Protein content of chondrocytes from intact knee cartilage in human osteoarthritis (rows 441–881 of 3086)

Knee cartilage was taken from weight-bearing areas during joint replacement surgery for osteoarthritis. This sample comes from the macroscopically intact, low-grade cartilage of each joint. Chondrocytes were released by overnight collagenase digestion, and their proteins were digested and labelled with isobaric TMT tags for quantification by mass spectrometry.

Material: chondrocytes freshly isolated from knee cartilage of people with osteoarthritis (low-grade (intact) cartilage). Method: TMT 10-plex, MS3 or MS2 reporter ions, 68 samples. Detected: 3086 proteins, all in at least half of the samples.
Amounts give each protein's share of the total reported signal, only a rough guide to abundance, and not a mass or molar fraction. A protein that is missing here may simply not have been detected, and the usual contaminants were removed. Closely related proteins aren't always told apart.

Rank	Symbol	Protein	Abundance (ppm)	Found in
441	PAICS	Bifunctional phosphoribosylaminoimidazole carboxylase/phosphoribosylaminoimidazole succinocarboxamide synthetase	420	68/68
442	NUCB2	Nucleobindin-2	420	68/68
443	GARS1	Glycine--tRNA ligase	410	68/68
444	NCL	Nucleolin	410	68/68
445	CAT	Catalase	410	68/68
446	HNRNPDL	Heterogeneous nuclear ribonucleoprotein D-like	410	68/68
447	AIMP1	Aminoacyl tRNA synthase complex-interacting multifunctional protein 1	410	68/68
448	PA2G4	Proliferation-associated protein 2G4	410	68/68
449	EIF2S1	Eukaryotic translation initiation factor 2 subunit 1	400	68/68
450	PTBP1	Polypyrimidine tract-binding protein 1	400	68/68
451	PTGS2	Prostaglandin G/H synthase 2	400	68/68
452	RPS6	Small ribosomal subunit protein eS6	400	68/68
453	CMAS	N-acylneuraminate cytidylyltransferase	400	68/68
454	RPS14	Small ribosomal subunit protein uS11	400	68/68
455	RPL18A	Large ribosomal subunit protein eL20	400	68/68
456	SEPTIN9	Septin-9	390	68/68
457	CDC42	Cell division control protein 42 homolog	390	68/68
458	SH3BGRL3	SH3 domain-binding glutamic acid-rich-like protein 3	390	68/68
459	PSMD1	26S proteasome non-ATPase regulatory subunit 1	390	68/68
460	ERP29	Endoplasmic reticulum resident protein 29	390	68/68
461	NSFL1C	NSFL1 cofactor p47	390	68/68
462	GLO1	Lactoylglutathione lyase	390	68/68
463	UAP1	UDP-N-acetylhexosamine pyrophosphorylase	390	68/68
464	HNRNPA0	Heterogeneous nuclear ribonucleoprotein A0	390	68/68
465	AGL	Glycogen debranching enzyme	380	68/68
466	ACO2	Aconitate hydratase, mitochondrial	380	68/68
467	LARS1	Leucine--tRNA ligase, cytoplasmic	380	68/68
468	GALM	Galactose mutarotase	380	68/68
469	WARS1	Tryptophan--tRNA ligase, cytoplasmic	380	68/68
470	SH3GL1	Endophilin-A2	380	68/68
471	MTAP	S-methyl-5'-thioadenosine phosphorylase	380	68/68
472	CPPED1	Serine/threonine-protein phosphatase CPPED1	380	68/68
473	TRIM28	Transcription intermediary factor 1-beta	380	68/68
474	RO60	RNA-binding protein RO60	380	68/68
475	EIF2S2	Eukaryotic translation initiation factor 2 subunit 2	370	68/68
476	PSMC4	26S proteasome regulatory subunit 6B	370	68/68
477	NARS1	Asparagine--tRNA ligase, cytoplasmic	370	68/68
478	H1-4	Histone H1.4	370	68/68
479	GOT2	Aspartate aminotransferase, mitochondrial	370	68/68
480	ALDH2	Aldehyde dehydrogenase, mitochondrial	370	68/68
481	CKB	Creatine kinase B-type	370	68/68
482	RSU1	Ras suppressor protein 1	370	68/68
483	APEX1	DNA repair nuclease/redox regulator APEX1	370	68/68
484	RPL9	Large ribosomal subunit protein uL6	370	68/68
485	MACROH2A1	Core histone macro-H2A.1	370	68/68
486	RPN2	Dolichyl-diphosphooligosaccharide--protein glycosyltransferase subunit 2	370	68/68
487	FKBP9	Peptidyl-prolyl cis-trans isomerase FKBP9	370	68/68
488	NUDC	Nuclear migration protein nudC	360	68/68
489	RPS16	Small ribosomal subunit protein uS9	360	68/68
490	NEBL	Nebulette	360	68/68
491	SEC22B	Vesicle-trafficking protein SEC22b	360	68/68
492	S100A13	Protein S100-A13	360	68/68
493	ILF2	Interleukin enhancer-binding factor 2	360	68/68
494	IKBIP	Inhibitor of nuclear factor kappa-B kinase-interacting protein	360	68/68
495	CAPZA1	F-actin-capping protein subunit alpha-1	360	68/68
496	SERPINE2	Glia-derived nexin	360	68/68
497	FLII	Protein flightless-1 homolog	350	68/68
498	RPA1	Replication protein A 70 kDa DNA-binding subunit	350	68/68
499	CMPK1	UMP-CMP kinase	350	68/68
500	PSMB5	Proteasome subunit beta type-5	350	68/68
501	RTRAF	RNA transcription, translation and transport factor protein	350	68/68
502	H2AZ1	Histone H2A.Z	350	68/68
503	DCN	Decorin	350	68/68
504	TNKS1BP1	182 kDa tankyrase-1-binding protein	350	68/68
505	APEH	Acylamino-acid-releasing enzyme	350	68/68
506	AP2B1	AP-2 complex subunit beta	350	68/68
507	SDF4	45 kDa calcium-binding protein	350	68/68
508	TSN	Translin	350	68/68
509	DCTN1	Dynactin subunit 1	350	68/68
510	G6PD	Glucose-6-phosphate 1-dehydrogenase	350	68/68
511	VARS1	Valine--tRNA ligase	350	68/68
512	CAMK2D	Calcium/calmodulin-dependent protein kinase type II subunit delta	350	68/68
513	KPNB1	Importin subunit beta-1	350	68/68
514	GAA	Lysosomal alpha-glucosidase	350	68/68
515	PC	Pyruvate carboxylase, mitochondrial	350	68/68
516	CRTAC1	Cartilage acidic protein 1	350	68/68
517	CAPZA2	F-actin-capping protein subunit alpha-2	340	68/68
518	SEPTIN2	Septin-2	340	68/68
519	PDLIM4	PDZ and LIM domain protein 4	340	68/68
520	RPL27	Large ribosomal subunit protein eL27	340	68/68
521	ALDH6A1	Methylmalonate-semialdehyde/malonate-semialdehyde dehydrogenase [acylating], mitochondrial	340	68/68
522	UPF1	Regulator of nonsense transcripts 1	340	68/68
523	POGLUT3	Protein O-glucosyltransferase 3	340	68/68
524	SRPX2	Sushi repeat-containing protein SRPX2	340	68/68
525	MTDH	Protein LYRIC	340	68/68
526	MYL6	Myosin light polypeptide 6	340	68/68
527	COPS4	COP9 signalosome complex subunit 4	340	68/68
528	RBMX	RNA-binding motif protein, X chromosome	330	68/68
529	TBL2	Transducin beta-like protein 2	330	68/68
530	ARPC1B	Actin-related protein 2/3 complex subunit 1B	330	68/68
531	TUBB6	Tubulin beta-6 chain	330	68/68
532	SPTBN1	Spectrin beta chain, non-erythrocytic 1	330	63/68
533	IDH3A	Isocitrate dehydrogenase [NAD] subunit alpha, mitochondrial	330	68/68
534	PSMB1	Proteasome subunit beta type-1	330	68/68
535	PPP3CA	Protein phosphatase 3 catalytic subunit alpha	330	68/68
536	GART	Trifunctional purine biosynthetic protein adenosine-3	330	68/68
537	PRKAR2A	cAMP-dependent protein kinase type II-alpha regulatory subunit	330	68/68
538	RHOA	Transforming protein RhoA	330	68/68
539	CYB5R3	NADH-cytochrome b5 reductase 3	330	68/68
540	CHMP4B	Charged multivesicular body protein 4b	330	68/68
541	REXO2	Oligoribonuclease, mitochondrial	330	68/68
542	HEXA	Beta-hexosaminidase subunit alpha	330	68/68
543	HEBP2	Heme-binding protein 2	320	68/68
544	RPL21	Large ribosomal subunit protein eL21	320	68/68
545	PSMD14	26S proteasome non-ATPase regulatory subunit 14	320	68/68
546	IST1	IST1 homolog	320	68/68
547	SNRPD2	Small nuclear ribonucleoprotein Sm D2	320	68/68
548	AP2A1	AP-2 complex subunit alpha-1	320	68/68
549	EIF4G1	Eukaryotic translation initiation factor 4 gamma 1	320	68/68
550	LPP	Lipoma-preferred partner	320	68/68
551	HIP1	Huntingtin-interacting protein 1	320	68/68
552	SORBS2	Sorbin and SH3 domain-containing protein 2	320	68/68
553	CAD	Multifunctional protein CAD	320	68/68
554	NT5E	5'-nucleotidase	320	68/68
555	GUSB	Beta-glucuronidase	320	68/68
556	LUM	Lumican	320	68/68
557	C1QBP	Complement component 1 Q subcomponent-binding protein, mitochondrial	320	68/68
558	DHX15	ATP-dependent RNA helicase DHX15	320	68/68
559	EIF3B	Eukaryotic translation initiation factor 3 subunit B	320	68/68
560	FARSB	Phenylalanine--tRNA ligase beta subunit	320	68/68
561	HNRNPUL1	Heterogeneous nuclear ribonucleoprotein U-like protein 1	310	68/68
562	CAPS	Calcyphosin	310	68/68
563	PARP1	Poly [ADP-ribose] polymerase 1	310	68/68
564	CAVIN3	Caveolae-associated protein 3	310	68/68
565	SNRNP200	U5 small nuclear ribonucleoprotein 200 kDa helicase	310	68/68
566	NDRG1	Protein NDRG1	310	68/68
567	MYDGF	Myeloid-derived growth factor	310	68/68
568	EWSR1	RNA-binding protein EWS	310	68/68
569	MGP	Matrix Gla protein	310	68/68
570	DDX39B	Spliceosome RNA helicase DDX39B	310	68/68
571	LMAN1	Protein ERGIC-53	300	68/68
572	TOR1AIP1	Torsin-1A-interacting protein 1	300	68/68
573	NAPA	Alpha-soluble NSF attachment protein	300	68/68
574	PRMT1	Protein arginine N-methyltransferase 1	300	68/68
575	CORO1C	Coronin-1C	300	68/68
576	LRPAP1	Alpha-2-macroglobulin receptor-associated protein	300	68/68
577	SF3A1	Splicing factor 3A subunit 1	300	68/68
578	GSR	Glutathione reductase, mitochondrial	300	68/68
579	PSMD5	26S proteasome non-ATPase regulatory subunit 5	300	68/68
580	UQCRC2	Cytochrome b-c1 complex subunit 2, mitochondrial	300	68/68
581	LRRC47	Leucine-rich repeat-containing protein 47	290	68/68
582	FAM114A1	Protein NOXP20	290	68/68
583	DDAH2	Putative hydrolase DDAH2	290	68/68
584	SDHA	Succinate dehydrogenase [ubiquinone] flavoprotein subunit, mitochondrial	290	68/68
585	ILK	Scaffold protein ILK	290	68/68
586	RPS17	Small ribosomal subunit protein eS17	290	68/68
587	SBDS	Ribosome maturation protein SBDS	290	68/68
588	VPS35	Vacuolar protein sorting-associated protein 35	290	68/68
589	CA2	Carbonic anhydrase 2	290	68/68
590	IMPDH2	Inosine-5'-monophosphate dehydrogenase 2	290	68/68
591	ATP1A1	Sodium/potassium-transporting ATPase subunit alpha-1	290	68/68
592	RARS1	Arginine--tRNA ligase, cytoplasmic	290	68/68
593	AK3	GTP:AMP phosphotransferase AK3, mitochondrial	290	68/68
594	CPQ	Carboxypeptidase Q	290	68/68
595	RUVBL2	RuvB-like 2	290	68/68
596	RPS15	Small ribosomal subunit protein uS19	290	68/68
597	HMOX1	Heme oxygenase 1	290	68/68
598	GLS	Glutaminase kidney isoform, mitochondrial	290	68/68
599	IDH2	Isocitrate dehydrogenase [NADP], mitochondrial	290	68/68
600	TFG	Protein TFG	290	68/68
601	ARFGAP3	ADP-ribosylation factor GTPase-activating protein 3	290	68/68
602	RPL30	Large ribosomal subunit protein eL30	290	68/68
603	KHDRBS1	KH domain-containing, RNA-binding, signal transduction-associated protein 1	290	68/68
604	KARS1	Lysine--tRNA ligase	290	68/68
605	RANBP1	Ran-specific GTPase-activating protein	290	68/68
606	JUNB	Transcription factor JunB	290	68/68
607	PARVA	Alpha-parvin	290	68/68
608	SRP72	Signal recognition particle subunit SRP72	280	68/68
609	LIMS1	LIM and senescent cell antigen-like-containing domain protein 1	280	68/68
610	ARHGAP1	Rho GTPase-activating protein 1	280	68/68
611	RPS13	Small ribosomal subunit protein uS15	280	68/68
612	EPHX2	Bifunctional epoxide hydrolase 2	280	68/68
613	MAT2A	S-adenosylmethionine synthase isoform type-2	280	68/68
614	TMED7	Transmembrane emp24 domain-containing protein 7	280	68/68
615	ADSS2	Adenylosuccinate synthetase isozyme 2	280	68/68
616	GATD3	Glutamine amidotransferase-like class 1 domain-containing protein 3, mitochondrial	280	68/68
617	EPS8	Epidermal growth factor receptor kinase substrate 8	280	68/68
618	GNB1	Guanine nucleotide-binding protein G(I)/G(S)/G(T) subunit beta-1	280	68/68
619	HSD17B10	3-hydroxyacyl-CoA dehydrogenase type-2	280	68/68
620	RPL35A	Large ribosomal subunit protein eL33	280	68/68
621	RAB7A	Ras-related protein Rab-7a	280	68/68
622	EPS8L2	Epidermal growth factor receptor kinase substrate 8-like protein 2	280	68/68
623	LIN7C	Protein lin-7 homolog C	280	68/68
624	RPL18	Large ribosomal subunit protein eL18	280	68/68
625	UBE2N	Ubiquitin-conjugating enzyme E2 N	280	64/68
626	AP2M1	AP-2 complex subunit mu	280	68/68
627	NIT2	Omega-amidase NIT2	270	68/68
628	CASK	Peripheral plasma membrane protein CASK	270	68/68
629	SERPINA3	Alpha-1-antichymotrypsin	270	68/68
630	EEA1	Early endosome antigen 1	270	68/68
631	CLTA	Clathrin light chain A	270	68/68
632	LAMB3	Laminin subunit beta-3	270	68/68
633	ACTR1A	Alpha-centractin	270	68/68
634	TARS1	Threonine--tRNA ligase 1, cytoplasmic	270	68/68
635	RPS20	Small ribosomal subunit protein uS10	270	68/68
636	PREP	Prolyl endopeptidase	270	68/68
637	UFL1	E3 UFM1-protein ligase 1	270	68/68
638	ETFA	Electron transfer flavoprotein subunit alpha, mitochondrial	270	68/68
639	PSMB7	Proteasome subunit beta type-7	270	68/68
640	LRRFIP1	Leucine-rich repeat flightless-interacting protein 1	270	68/68
641	XPNPEP1	Xaa-Pro aminopeptidase 1	270	68/68
642	COL12A1	Collagen alpha-1(XII) chain	270	68/68
643	FGF2	Fibroblast growth factor 2	270	68/68
644	EIF2S3	Eukaryotic translation initiation factor 2 subunit 3	270	68/68
645	TNFRSF11B	Tumor necrosis factor receptor superfamily member 11B	270	68/68
646	LZTFL1	Leucine zipper transcription factor-like protein 1	270	68/68
647	EIF5	Eukaryotic translation initiation factor 5	270	68/68
648	ACP1	Low molecular weight phosphotyrosine protein phosphatase	260	68/68
649	RUVBL1	RuvB-like 1	260	68/68
650	ITGB5	Integrin beta-5	260	68/68
651	EFTUD2	116 kDa U5 small nuclear ribonucleoprotein component	260	68/68
652	IPO5	Importin-5	260	68/68
653	PNP	Purine nucleoside phosphorylase	260	68/68
654	ALYREF	THO complex subunit 4	260	68/68
655	DNPEP	Aspartyl aminopeptidase	260	68/68
656	SERPINB9	Serpin B9	260	68/68
657	BAG3	BAG family molecular chaperone regulator 3	260	68/68
658	KIF5B	Kinesin-1 heavy chain	260	68/68
659	ARPC4	Actin-related protein 2/3 complex subunit 4	260	68/68
660	FKBP2	Peptidyl-prolyl cis-trans isomerase FKBP2	260	68/68
661	ABCE1	ATP-binding cassette sub-family E member 1	260	68/68
662	PSMB6	Proteasome subunit beta type-6	260	68/68
663	OGDH	2-oxoglutarate dehydrogenase complex component E1	260	68/68
664	UQCRC1	Cytochrome b-c1 complex subunit 1, mitochondrial	260	68/68
665	EIF4A1	Eukaryotic initiation factor 4A-I	260	68/68
666	NAPG	Gamma-soluble NSF attachment protein	250	68/68
667	CDK5RAP3	CDK5 regulatory subunit-associated protein 3	250	68/68
668	CAV1	Caveolin-1	250	68/68
669	UBA6	Ubiquitin-like modifier-activating enzyme 6	250	68/68
670	GORASP2	Golgi reassembly-stacking protein 2	250	68/68
671	SNX1	Sorting nexin-1	250	68/68
672	KRT18	Keratin, type I cytoskeletal 18	250	68/68
673	TNS3	Tensin-3	250	68/68
674	SUCLG2	Succinate--CoA ligase [GDP-forming] subunit beta, mitochondrial	250	68/68
675	SSR4	Translocon-associated protein subunit delta	250	68/68
676	MANF	Mesencephalic astrocyte-derived neurotrophic factor	250	68/68
677	PSMD4	26S proteasome non-ATPase regulatory subunit 4	250	68/68
678	ERLIN2	Erlin-2	250	68/68
679	SSR1	Translocon-associated protein subunit alpha	250	68/68
680	FAM3C	Protein FAM3C	250	68/68
681	HSD17B4	Peroxisomal multifunctional enzyme type 2	250	68/68
682	PDXDC1	Pyridoxal-dependent decarboxylase domain-containing protein 1	250	68/68
683	PSMD12	26S proteasome non-ATPase regulatory subunit 12	250	68/68
684	CZIB	CXXC motif containing zinc binding protein	250	68/68
685	RPL14	Large ribosomal subunit protein eL14	250	68/68
686	CDC37	Hsp90 co-chaperone Cdc37	250	68/68
687	ETFB	Electron transfer flavoprotein subunit beta	250	68/68
688	SUGT1	Protein SGT1 homolog	250	68/68
689	ASPN	Asporin	240	68/68
690	UBE2M	NEDD8-conjugating enzyme Ubc12	240	68/68
691	SPAG9	C-Jun-amino-terminal kinase-interacting protein 4	240	68/68
692	SEC24D	Protein transport protein Sec24D	240	68/68
693	HNRNPH1	Heterogeneous nuclear ribonucleoprotein H	240	68/68
694	AMPD2	AMP deaminase 2	240	68/68
695	ADK	Adenosine kinase	240	68/68
696	RPL26	Large ribosomal subunit protein uL24	240	68/68
697	FABP5	Fatty acid-binding protein 5	240	68/68
698	MARS1	Methionine--tRNA ligase, cytoplasmic	240	68/68
699	GMPPB	Mannose-1-phosphate guanylyltransferase catalytic subunit beta	240	68/68
700	BLVRA	Biliverdin reductase A	240	68/68
701	PPA2	Inorganic pyrophosphatase 2, mitochondrial	240	68/68
702	NAGK	N-acetyl-D-glucosamine kinase	240	68/68
703	UBA2	SUMO-activating enzyme subunit 2	240	68/68
704	PCBP1	Poly(rC)-binding protein 1	240	68/68
705	DDB1	DNA damage-binding protein 1	240	68/68
706	PSMD10	26S proteasome non-ATPase regulatory subunit 10	240	68/68
707	PRKDC	DNA-dependent protein kinase catalytic subunit	240	63/68
708	NPLOC4	Nuclear protein localization protein 4 homolog	240	68/68
709	ACAA2	3-ketoacyl-CoA thiolase, mitochondrial	240	68/68
710	RPS25	Small ribosomal subunit protein eS25	230	68/68
711	AK4	Adenylate kinase 4, mitochondrial	230	68/68
712	APPL1	DCC-interacting protein 13-alpha	230	68/68
713	SEC23IP	SEC23-interacting protein	230	68/68
714	SRM	Spermidine synthase	230	68/68
715	PRRC1	Protein PRRC1	230	68/68
716	THBS1	Thrombospondin-1	230	68/68
717	PSME2	Proteasome activator complex subunit 2	230	68/68
718	CRYL1	Lambda-crystallin homolog	230	68/68
719	RPL19	Large ribosomal subunit protein eL19	230	68/68
720	ARPC3	Actin-related protein 2/3 complex subunit 3	230	68/68
721	P3H1	Prolyl 3-hydroxylase 1	230	68/68
722	ESYT1	Extended synaptotagmin-1	230	68/68
723	CAPNS1	Calpain small subunit 1	230	68/68
724	ATP6V1A	V-type proton ATPase catalytic subunit A	230	68/68
725	LIMA1	LIM domain and actin-binding protein 1	230	68/68
726	ECHS1	Enoyl-CoA hydratase, mitochondrial	230	68/68
727	PDAP1	28 kDa heat- and acid-stable phosphoprotein	230	68/68
728	OTUB1	Ubiquitin thioesterase OTUB1	230	68/68
729	FH	Fumarate hydratase, mitochondrial	230	68/68
730	H3-3A	Histone H3.3	230	68/68
731	EIF3I	Eukaryotic translation initiation factor 3 subunit I	230	68/68
732	TPD52	Tumor protein D52	230	68/68
733	HDGFL3	Hepatoma-derived growth factor-related protein 3	230	68/68
734	SF3B1	Splicing factor 3B subunit 1	230	68/68
735	ATP6V1B2	V-type proton ATPase subunit B, brain isoform	230	68/68
736	ADRM1	Proteasomal ubiquitin receptor ADRM1	220	68/68
737	PABPC1	Polyadenylate-binding protein 1	220	68/68
738	CLINT1	Clathrin interactor 1	220	68/68
739	EIF4H	Eukaryotic translation initiation factor 4H	220	68/68
740	MTPN	Myotrophin	220	68/68
741	GALK1	Galactokinase	220	68/68
742	MYO1B	Unconventional myosin-Ib	220	68/68
743	DNM1L	Dynamin-1-like protein	220	68/68
744	RPL31	Large ribosomal subunit protein eL31	220	68/68
745	RANBP2	E3 SUMO-protein ligase RanBP2	220	68/68
746	MAGED2	Melanoma-associated antigen D2	220	68/68
747	UBE2L3	Ubiquitin-conjugating enzyme E2 L3	220	68/68
748	HSPH1	Heat shock protein 105 kDa	220	68/68
749	DNAJA1	DnaJ homolog subfamily A member 1	220	68/68
750	APRT	Adenine phosphoribosyltransferase	220	68/68
751	RALY	RNA-binding protein Raly	220	68/68
752	HARS1	Histidine--tRNA ligase, cytoplasmic	220	68/68
753	SCFD1	Sec1 family domain-containing protein 1	220	68/68
754	CARS1	Cysteine--tRNA ligase, cytoplasmic	220	68/68
755	GPD2	Glycerol-3-phosphate dehydrogenase, mitochondrial	220	68/68
756	ARHGDIB	Rho GDP-dissociation inhibitor 2	220	68/68
757	TLN2	Talin-2	220	68/68
758	APMAP	Adipocyte plasma membrane-associated protein	220	68/68
759	OAT	Ornithine aminotransferase, mitochondrial	220	68/68
760	ATP5F1C	ATP synthase F(1) complex subunit gamma, mitochondrial	220	68/68
761	STRAP	Serine-threonine kinase receptor-associated protein	220	68/68
762	TBCA	Tubulin-specific chaperone A	220	68/68
763	FASN	Fatty acid synthase	220	68/68
764	NACA	Nascent polypeptide-associated complex subunit alpha, muscle-specific form	210	68/68
765	PSMD9	26S proteasome non-ATPase regulatory subunit 9	210	68/68
766	PPP5C	Serine/threonine-protein phosphatase 5	210	68/68
767	RPL28	Large ribosomal subunit protein eL28	210	68/68
768	UBAP2L	Ubiquitin-associated protein 2-like	210	68/68
769	NHERF1	Na(+)/H(+) exchange regulatory cofactor NHE-RF1	210	68/68
770	PSMB4	Proteasome subunit beta type-4	210	68/68
771	BLVRB	Flavin reductase (NADPH)	210	68/68
772	HPRT1	Hypoxanthine-guanine phosphoribosyltransferase	210	68/68
773	NQO2	Ribosyldihydronicotinamide dehydrogenase [quinone]	210	68/68
774	TKFC	Triokinase/FMN cyclase	210	68/68
775	FDPS	Farnesyl pyrophosphate synthase	210	68/68
776	PITRM1	Presequence protease, mitochondrial	210	68/68
777	DPYD	Dihydropyrimidine dehydrogenase [NADP(+)]	210	68/68
778	APOD	Apolipoprotein D	210	68/68
779	PML	Protein PML	210	68/68
780	SEPTIN5	Septin-5	210	68/68
781	CFL2	Cofilin-2	210	68/68
782	NUDT5	ADP-sugar pyrophosphatase	210	68/68
783	PICALM	Phosphatidylinositol-binding clathrin assembly protein	210	68/68
784	TSNAX	Translin-associated protein X	210	68/68
785	SF3B3	Splicing factor 3B subunit 3	210	68/68
786	SEPTIN8	Septin-8	210	68/68
787	HCFC1	Host cell factor 1	210	68/68
788	HEBP1	Heme-binding protein 1	210	68/68
789	KLC1	Kinesin light chain 1	200	68/68
790	SPARC	SPARC	200	68/68
791	SNX9	Sorting nexin-9	200	68/68
792	MACROH2A2	Core histone macro-H2A.2	200	68/68
793	SAE1	SUMO-activating enzyme subunit 1	200	68/68
794	PAFAH1B2	Platelet-activating factor acetylhydrolase IB subunit alpha2	200	68/68
795	RPL32	Large ribosomal subunit protein eL32	200	68/68
796	ANP32E	Acidic leucine-rich nuclear phosphoprotein 32 family member E	200	68/68
797	TYMP	Thymidine phosphorylase	200	68/68
798	GSTM2	Glutathione S-transferase Mu 2	200	68/68
799	ABHD14B	Putative protein-lysine deacylase ABHD14B	200	68/68
800	TMED9	Transmembrane emp24 domain-containing protein 9	200	68/68
801	HNRNPH2	Heterogeneous nuclear ribonucleoprotein H2	200	68/68
802	RPS26	Small ribosomal subunit protein eS26	200	68/68
803	EIF3H	Eukaryotic translation initiation factor 3 subunit H	200	68/68
804	PITPNB	Phosphatidylinositol transfer protein beta isoform	200	68/68
805	DLG1	Disks large homolog 1	200	68/68
806	MAPRE1	Microtubule-associated protein RP/EB family member 1	200	68/68
807	OLA1	Obg-like ATPase 1	200	68/68
808	TPM4	Tropomyosin alpha-4 chain	200	68/68
809	RBM14	RNA-binding protein 14	200	68/68
810	GMPR2	GMP reductase 2	200	68/68
811	GOLGA3	Golgin subfamily A member 3	200	68/68
812	CD9	CD9 antigen	200	68/68
813	CSDE1	Cold shock domain-containing protein E1	200	68/68
814	SNX2	Sorting nexin-2	200	68/68
815	SHMT2	Serine hydroxymethyltransferase, mitochondrial	200	68/68
816	FKBP7	Peptidyl-prolyl cis-trans isomerase FKBP7	200	68/68
817	SLC25A24	Mitochondrial adenyl nucleotide antiporter SLC25A24	200	68/68
818	CCN2	CCN family member 2	200	68/68
819	AGFG1	Arf-GAP domain and FG repeat-containing protein 1	200	68/68
820	PPP1R7	Protein phosphatase 1 regulatory subunit 7	200	68/68
821	PRPF19	Pre-mRNA-processing factor 19	200	68/68
822	ARPC5	Actin-related protein 2/3 complex subunit 5	200	68/68
823	PSMD8	26S proteasome non-ATPase regulatory subunit 8	200	68/68
824	CD55	Complement decay-accelerating factor	200	68/68
825	PMM2	Phosphomannomutase 2	200	68/68
826	TPP2	Tripeptidyl-peptidase 2	200	68/68
827	NUP98	Nuclear pore complex protein Nup98-Nup96	200	68/68
828	VBP1	Prefoldin subunit 3	190	68/68
829	ARPC5L	Actin-related protein 2/3 complex subunit 5-like protein	190	68/68
830	COTL1	Coactosin-like protein	190	68/68
831	PTGR2	Prostaglandin reductase 2	190	68/68
832	CSNK2B	Casein kinase II subunit beta	190	68/68
833	SMS	Spermine synthase	190	68/68
834	ELAVL1	ELAV-like protein 1	190	68/68
835	TOM1	Target of Myb1 membrane trafficking protein	190	68/68
836	EIF4A2	Eukaryotic initiation factor 4A-II	190	68/68
837	ECH1	Delta(3,5)-Delta(2,4)-dienoyl-CoA isomerase, mitochondrial	190	68/68
838	ME1	NADP-dependent malic enzyme	190	68/68
839	ATP5PB	ATP synthase peripheral stalk subunit b, mitochondrial	190	68/68
840	PRMT5	Protein arginine N-methyltransferase 5	190	68/68
841	CAPN1	Calpain-1 catalytic subunit	190	68/68
842	VPS26A	Vacuolar protein sorting-associated protein 26A	190	68/68
843	ZYX	Zyxin	190	68/68
844	FAM98B	Protein FAM98B	190	68/68
845	S100A1	Protein S100-A1	190	68/68
846	TMOD3	Tropomodulin-3	190	68/68
847	SF3B2	Splicing factor 3B subunit 2	190	68/68
848	TPD52L1	Tumor protein D53	190	68/68
849	AKR7A2	Aflatoxin B1 aldehyde reductase member 2	190	68/68
850	TBCB	Tubulin-folding cofactor B	190	68/68
851	COL11A2	Collagen alpha-2(XI) chain	190	68/68
852	ANG	Angiogenin	190	68/68
853	TUBA4A	Tubulin alpha-4A chain	190	68/68
854	GBP2	Guanylate-binding protein 2	190	68/68
855	SORBS3	Vinexin	190	68/68
856	MESD	LRP chaperone MESD	190	68/68
857	DNAJB11	DnaJ homolog subfamily B member 11	190	68/68
858	RPS15A	Small ribosomal subunit protein uS8	190	68/68
859	SEC13	Protein SEC13 homolog	190	68/68
860	AK2	Adenylate kinase 2, mitochondrial	190	68/68
861	SAP18	Histone deacetylase complex subunit SAP18	190	68/68
862	SART3	Spliceosome associated factor 3, U4/U6 recycling protein	180	68/68
863	PDXK	Pyridoxal kinase	180	68/68
864	TNS1	Tensin-1	180	68/68
865	ITGB1	Integrin beta-1	180	68/68
866	PLOD1	Procollagen-lysine,2-oxoglutarate 5-dioxygenase 1	180	68/68
867	EML2	Echinoderm microtubule-associated protein-like 2	180	68/68
868	PALS2	Protein PALS2	180	68/68
869	CAPRIN1	Caprin-1	180	68/68
870	TOMM70	Mitochondrial import receptor subunit TOM70	180	68/68
871	ACBD3	Golgi resident protein GCP60	180	68/68
872	RPS23	Small ribosomal subunit protein uS12	180	68/68
873	EZR	Ezrin	180	68/68
874	SNTB2	Beta-2-syntrophin	180	68/68
875	GNPDA1	Glucosamine-6-phosphate deaminase 1	180	64/68
876	HINT1	Adenosine 5'-monophosphoramidase HINT1	180	68/68
877	SNX5	Sorting nexin-5	180	68/68
878	SPR	Sepiapterin reductase	180	68/68
879	EPS15L1	Epidermal growth factor receptor substrate 15-like 1	180	68/68
880	NAP1L1	Nucleosome assembly protein 1-like 1	180	68/68
881	PSIP1	PC4 and SFRS1-interacting protein	180	68/68